## Cricetulus griseus Hnrnph2 – Heterogeneous nuclear ribonucleoprotein H2

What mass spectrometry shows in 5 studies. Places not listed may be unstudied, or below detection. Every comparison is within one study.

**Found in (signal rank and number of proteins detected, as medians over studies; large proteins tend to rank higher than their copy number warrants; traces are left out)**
• CHO-K1GS cells | rank 450 of 4700 (1 study)
• CHO cells | rank 380 of 1100 (1 study)
• CHO-K1 cells | rank 780 of 3700 (4 studies, 190 to 2300)